**PPP4R3A-Venus affinity purification versus Venus alone in CT45-expressing human OVCAR5 cells**

OVCAR5 ovarian cancer cells stably expressing V5-tagged CT45 were transfected with Venus-tagged PPP4R3A or with Venus alone. The Venus-tagged proteins were affinity-purified from untreated cells. CT45 is a cancer/testis antigen that binds the PP4 phosphatase complex through its PPP4R3 regulatory subunit and modulates the phosphatase's role in DNA damage signalling.

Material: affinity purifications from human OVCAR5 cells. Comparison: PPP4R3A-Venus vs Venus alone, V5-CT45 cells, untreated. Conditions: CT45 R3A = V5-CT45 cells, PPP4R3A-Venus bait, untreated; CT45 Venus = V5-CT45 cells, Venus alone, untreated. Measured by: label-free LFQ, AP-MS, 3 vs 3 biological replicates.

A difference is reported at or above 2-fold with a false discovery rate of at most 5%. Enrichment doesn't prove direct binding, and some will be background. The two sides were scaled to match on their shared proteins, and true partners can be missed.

Of 467 proteins tested, 14 were enriched.

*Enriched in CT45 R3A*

| gene name | description | fold |
| --- | --- | --- |
| LAMB3 | Laminin subunit beta-3 | 2.5-fold |
| HERC6 | Probable E3 ubiquitin-protein ligase HERC6 | 2.3-fold |
| BSPRY | B box and SPRY domain-containing protein | 2.1-fold |

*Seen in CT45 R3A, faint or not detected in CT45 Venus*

| symbol | protein name | replicates detected |
| --- | --- | --- |
| PPP4R3A | Serine/threonine-protein phosphatase 4 regulatory subunit 3A | 3/3 |
| CT45A10/CT45A2/CT45A9/… | Cancer/testis antigen family 45 member A10 | 3/3 |
| PPP4R2 | Serine/threonine-protein phosphatase 4 regulatory subunit 2 | 3/3 |
| CALM1 | Calmodulin | 3/3 |
| MYO1C | Unconventional myosin-Ic | 3/3 |
| MYO1B | Unconventional myosin-Ib | 3/3 |
| ALDOA | Fructose-bisphosphate aldolase A | 3/3 |
| MVB12A | Multivesicular body subunit 12A | 3/3 |
| ABHD14B | Putative protein-lysine deacylase ABHD14B | 3/3 |
| MSH2 | DNA mismatch repair protein Msh2 | 3/3 |
| PDLIM1 | PDZ and LIM domain protein 1 | 3/3 |

CT45 was recovered only with the PPP4R3A bait, together with the PP4 regulatory subunit PPP4R2. This is consistent with CT45 binding the PP4R3-containing PP4 complex. Class I myosins (MYO1B, MYO1C) and calmodulin also co-purified.